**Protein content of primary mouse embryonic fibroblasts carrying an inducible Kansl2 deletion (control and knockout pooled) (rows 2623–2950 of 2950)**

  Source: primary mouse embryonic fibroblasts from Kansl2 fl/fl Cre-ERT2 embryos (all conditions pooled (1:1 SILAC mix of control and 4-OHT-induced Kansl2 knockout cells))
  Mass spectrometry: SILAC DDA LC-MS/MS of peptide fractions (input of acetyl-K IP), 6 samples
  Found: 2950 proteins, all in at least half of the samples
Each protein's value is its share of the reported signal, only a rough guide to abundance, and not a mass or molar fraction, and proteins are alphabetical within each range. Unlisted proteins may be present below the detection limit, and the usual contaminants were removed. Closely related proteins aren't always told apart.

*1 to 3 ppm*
  Abcg2
  Abhd17b
  Adgrg6
  Agk
  Agpat1
  Aip
  Akt2
  Amdhd2
  Ankle2
  Ankrd17
  Apoe
  Arhgef17
  Arl2
  Arpin
  Ascc3
  Asl
  B3glct
  Babam1
  Babam2
  Bag1
  Blvrb
  Brd4
  Bysl
  Cbfb
  Ccar2
  Ccdc90b
  Ccnk
  Cdkn1a
  Cdkn2a
  Cep170
  Cog3
  Commd4
  Commd5
  Creb1/Crem
  Cul4a
  Cyhr1
  Cyp4f16
  Dap3
  Dcaf8
  Dcps
  Ddx50
  Dguok
  Dnajb1
  Dnajc11
  Dnajc2
  Dnttip2
  Dtna
  Dut
  Ehbp1l1
  Ei24
  Enpep
  Ensa
  Eps15
  Erbin
  Erlin1
  Exoc8
  Fahd1
  Fam114a2
  Flrt2
  Fnta
  Ftsj3
  Fyttd1
  Gatad2b
  Gcat
  Gcc2
  Gcdh
  Gga1
  Gga2
  Gigyf2
  Glyr1
  Gnao1
  Gopc
  Gpr180
  Grhpr
  Gsr
  Hagh
  Hdac6
  Hint3
  Ifi47
  Ik
  Ikbkb
  Il1rap
  Impdh1
  Inpp1
  Inpp5a
  Irgq
  Itga3
  Kctd10
  Kif2a
  Krr1
  Lama2
  Lcp1
  Leprot
  Limch1
  Lrrc57
  Lrrc8c
  Maged2
  Manbal
  Mapre2
  Mbd3
  Mcm2
  Mgat2
  Mindy2
  Minpp1
  Mon2
  Mrpl19
  Mrpl40
  Mrpl41
  Mrpl43
  Mrpl47
  Mrps23
  Mrps30
  Mtmr9
  Mvd
  Myl12b
  Myo18a
  Nab2/Nab1
  Ncoa4
  Ndrg3
  Ndufaf7
  Nelfb
  Nol7
  Nsg1
  Nudt5
  Nudt9
  Nup153
  Nup43
  Nup50
  Odr4
  Ogt
  Os9
  Osbpl10
  Oxa1l
  P4ha3
  Parp1
  Pcdh19
  Pds5b
  Pdzd8
  Pelo
  Pex5
  Pfkm
  Pgm2
  Pgp
  Pi4ka
  Pla2g15
  Pla2g4a
  Plat
  Plau
  Pml
  Pofut1
  Polr1c
  Pop1
  Ppp4r2
  Ppp6r3
  Pramel15
  Prkar2b
  Prp4k
  Prpf3
  Psmg1
  Ptgfrn
  Ptpn12
  Ptprg
  Ptrh1
  Rab2b
  Rabep2
  Rad21
  Ranbp10
  Rbfox2/Rbfox1
  Rbm12
  Reep4
  Rgs18
  Rhbdd1
  Rhot1
  Ripor1
  Rnf2
  Rpe
  Rrp1
  Rrs1
  Rwdd1
  Samm50
  Sardh
  Scfd2
  Scrib
  Sema3c
  Serinc3
  Six4
  Slc15a4
  Slc44a1
  Slirp
  Slk
  Smad3/Smad2
  Smpd2
  Snrnp40
  Spats2
  Sppl2a
  Srek1
  Ssu72
  Stim1
  Strn4
  Stx18
  Stx6
  Sun1
  Synj2bp
  Tacc1
  Tamm41
  Tars3
  Tbc1d17
  Tbc1d8b
  Tbcc
  Tcaf2
  Tead1
  Thoc1
  Thoc6
  Timp1
  Tm7sf2
  Tmed1
  Tmf1
  Tnpo3
  Tns1
  Tor3a
  Tubb3
  Twf2
  Txn2
  Txndc15
  Uba3
  Ube2k
  Ube3a
  Ubl7
  Ubtf
  Uqcr10
  Usp7
  Uxs1
  Vps11
  Vps13c
  Vps45
  Wdr33
  Wdr77
  Wipi2
  Xpo7
  Yars2
  Yes1/Fyn
  Ylpm1
  Ythdf2
  Zbtb8os
  Zc3h18
  Zc3hc1
  Zdhhc13/Zdhhc17
  Znf512

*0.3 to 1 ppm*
  5730455P16Rik
  Aatf
  Acp1
  Arfrp1
  Arhgef1
  Bnip1
  Brk1
  Cdk13/Cdk12
  Cemip2
  Clcn5
  Cmc1
  Cmtm6
  Cog2
  Cpsf1
  Crot
  Csad
  Dus3l
  Eif2b4
  Eny2
  Ermp1
  Fgfr2
  Gask1b
  Gng2
  Irf2bp2
  Itpr2
  Keap1
  Kidins220
  Kpna1
  Lancl2
  Lclat1
  Mapkapk3
  Metap2
  Mlf2
  Mrps27
  Mtfr1l
  Mtor
  Myo7a
  Nbas
  Ndufb6
  Nfxl1
  Notch3
  Nrk
  Osbpl1a
  Paf1
  Pdpr
  Pgs1
  Pik3c2a
  Ppp1r10
  Prpf38b
  Ptcd3
  Rbm22
  Rp2
  Sar1b
  Sema3a/Sema3b
  Skic2
  Slc39a10
  Slc4a2
  Smg1
  Smndc1
  Smurf2
  Snx30
  Sts
  Tanc1
  Tfcp2
  Umps
  Unc45a
  Usp19
  Usp4
  Vps39
  Washc3
  Wnk1
  Zc3h14
  Zfyve1

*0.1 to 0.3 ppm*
  9930111J21Rik1
  Akap13
  Dhx36
  Ncor2
  Osbpl5
  Rufy1
  Slc2a13